Lipids in human blood plasma before a control-fat test meal (reversed-phase LC-MS, positive mode, QTOF)

Healthy adults gave fasting blood before eating a test meal made with a control fat, a blend of corn, safflower, sunflower and olive oils. Plasma lipids were extracted with methanol and methyl tert-butyl ether. Concentrations were estimated against a panel of odd-chain and deuterated internal standards covering most lipid classes. The samples also served to compare quantification across several mass spectrometers.

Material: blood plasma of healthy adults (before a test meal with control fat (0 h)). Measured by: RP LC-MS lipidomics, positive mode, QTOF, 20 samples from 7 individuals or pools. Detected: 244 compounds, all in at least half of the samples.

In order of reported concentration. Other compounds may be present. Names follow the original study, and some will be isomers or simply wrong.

name	detected in
PC 34:2	20/20
PC 36:2	20/20
PC 36:4	20/20
TG 52:3	20/20
TG 52:2	20/20
PC 34:1	20/20
PC 38:4	20/20
PC 36:3	20/20
PC 38:6	20/20
SM 34:1;O2	20/20
TG 50:2	20/20
TG 54:3	20/20
TG 54:4	20/20
TG 52:4	20/20
CE 18:2	20/20
LPC 16:0	20/20
PC 38:5	20/20
TG 50:1	20/20
PC 38:3	20/20
TG 54:5	20/20
PC 36:1	20/20
CE 16:0	20/20
LPC 18:2	20/20
TG 50:3	20/20
SM 42:2;O2	20/20
PC 32:1	20/20
PC 40:6	20/20
SM 36:2;O2	20/20
LPC 18:0	20/20
SM 40:1;O2	20/20
TG 48:1	20/20
PC 36:5	20/20
SM 42:3;O2	20/20
SM 36:1;O2	20/20
PC O-38:5	20/20
Cholesterol	20/20
PC 34:3	20/20
PC 32:0	20/20
PC 35:2	20/20
CE 20:4	20/20
LPC 18:1	20/20
PC P-36:4 or PC O-36:5	20/20
SM 40:2;O2	20/20
SM 34:2;O2	20/20
TG 54:6	20/20
TG 54:2	20/20
TG 56:6	20/20
SM 38:1;O2	20/20
PC 40:5	20/20
SM 42:1;O2	20/20
TG 56:7	20/20
TG 52:1	20/20
TG 56:5	20/20
SM 32:1;O2	20/20
PC O-38:4	20/20
PC 40:7	20/20
PC P-34:2 or PC O-34:3	20/20
SM 41:1;O2	20/20
CE 18:1	20/20
TG 48:2	20/20
SM 41:2;O2	20/20
TG 52:5	20/20
TG 51:2	20/20
LPC 20:4	20/20
PC 30:0	20/20
PC 33:2	20/20
SM 33:1;O2	20/20
PC O-38:6 or PC P-38:5	20/20
PC 32:2	20/20
SM 38:2;O2	20/20
PC 33:1	20/20
TG 48:0	20/20
PC O-34:2	20/20
TG 51:3	20/20
TG 53:2	20/20
TG 53:3	20/20
SM 39:1;O2	20/20
TG 56:8	20/20
PC 35:1	20/20
SM 34:0	20/20
CAR 12:1	20/20
PC 34:0	20/20
TG 46:0	20/20
TG 64:2	20/20
TG 56:4	20/20
PC 40:4	20/20
Cer 42:1;O2	20/20
PC 37:4	20/20
PC 38:2	20/20
PE P-38:4 or PE O-38:5	20/20
PC O-32:0	20/20
TG 49:2	20/20
PE 38:4	20/20
TG 49:1	20/20
PC 35:3	20/20
TG 54:7	20/20
TG 51:1	20/20
PC 35:4	20/20
TG 48:3	20/20
PC O-36:2	20/20
LPC 20:3	20/20
PC 34:4	20/20
PC P-40:4 or PC O-40:5	20/20
PE P-36:4 or PE O-36:5	20/20
PC O-36:3	20/20
TG 54:0	20/20
LPE 22:3	20/20
TG 58:8	20/20
TG 54:1	20/20
TG 46:1	20/20
TG 50:4	20/20
PC O-38:7 or PC P-38:6	20/20
Cer 42:2;O2	20/20
PC O-44:5 or PC P-44:4	20/20
PC 37:2	20/20
TG 53:4	20/20
PC O-40:7	20/20
CE 18:3	20/20
TG 56:3	20/20
PC P-42:4 or PC O-42:5	20/20
Cer 40:1;O2	20/20
LPC 16:1	20/20
SM 43:2;O2	20/20
Cer 41:1;O2	20/20
CAR 10:0	20/20
TG 58:9	20/20
PE O-38:6	20/20
PC P-40:3 or PC O-40:4	20/20
PC 40:8	20/20
PC O-40:6 or PC P-40:5	20/20
TG 51:4	20/20
PE 38:6	20/20
TG 44:0	20/20
LPC 14:0	20/20
PC O-42:6 or PC P-42:5	20/20
PC 37:5	20/20
TG 40:0	20/20
PC 33:0	20/20
PC 31:0	20/20
SM 32:2;O2	20/20
CE 20:5	20/20
SM 36:0;O2	20/20
TG 42:0	20/20
PE O-36:3	20/20
TG 46:2	20/20
LPC 15:0	20/20
TG 58:6	20/20
Hex2Cer 34:1;O2	20/20
PE 34:2	20/20
PC 37:6	20/20
CE 22:6	20/20
PC O-40:7 or PC P-40:6	20/20
TG 53:0	20/20
TG 49:0	20/20
CAR 10:1	20/20
PC 36:6	20/20
TG 58:2	20/20
TG 50:5	20/20
TG 52:6	20/20
TG 48:4	20/20
TG 56:1	20/20
TG 56:2	20/20
PE 36:2	15/20
CAR 18:1	20/20
PC 38:7	20/20
SM 43:1;O2	20/20
DG 36:3	20/20
TG 49:3	20/20
SM 30:1;O2	20/20
SM 36:3;O2	20/20
CE 22:2	20/20
PC O-34:0	20/20
PC 39:4	20/20
TG 58:10	20/20
SM 40:0;O2	20/20
PC 38:1	20/20
CE 20:3	20/20
HexCer 42:1;O2	20/20
TG 53:1	20/20
CAR 14:1	20/20
LPC 20:5	20/20
TG 46:3	20/20
TG 56:9	20/20
PE O-40:5 or PE P-40:4	20/20
LPE 18:2	20/20
PC O-36:6	20/20
TG 44:1	20/20
LPC 22:5	20/20
CE 20:2	15/20
TG 50:0	20/20
CE 16:1	20/20
CAR 18:2	20/20
SM 32:0;O2	20/20
PE O-40:6 or PE P-40:5	20/20
LPC 18:3	20/20
PC 28:0	20/20
PC 42:10	20/20
CAR 18:0	20/20
TG 58:5	20/20
Cer 34:1;O2	20/20
PC O-42:3 or PC P-42:2	20/20
CAR 12:0	16/20
TG 55:1	20/20
TG 60:3	20/20
PE 36:1	20/20
PC 31:1	20/20
TG 58:3	20/20
DG 36:2	20/20
PE O-34:2 or PE P-34:1	20/20
HexCer 40:1;O2	20/20
TG 55:3	20/20
TG 54:8	20/20
TG 44:2	20/20
TG 59:2	20/20
TG 60:2	20/20
LPE 22:6	20/20
LPE 18:0	20/20
DG 36:5	20/20
TG 58:1	20/20
TG 42:1	20/20
TG 57:2	20/20
TG 52:0	20/20
DG 34:0	20/20
TG 57:1	20/20
TG 46:4	20/20
TG 58:4	20/20
TG 50:6	20/20
TG 56:10	20/20
TG 48:5	20/20
TG 51:5	20/20
PC P-34:0 or PC O-34:1	11/20
TG 62:3	20/20
TG 40:1	20/20
TG 60:4	20/20
TG 59:3	20/20
TG 60:6	20/20
TG 42:2	19/20
TG 62:4	20/20
TG 46:5	20/20
TG 64:4	19/20
TG 42:3	19/20
TG 60:5	20/20
TG 48:6	13/20
TG 54:9	13/20

Phosphatidylcholines lead the list, with PC 34:2, PC 36:2 and PC 36:4 on top, followed by major triacylglycerols such as TG 52:2 and TG 52:3 and by sphingomyelin SM 34:1. Free cholesterol and cholesteryl esters ionize weakly in positive electrospray, so their ranking here likely understates their real abundance in plasma. Lipid names give only total carbons and double bonds, not which fatty acids are attached. The replicate samples are repeats from only 7 volunteers.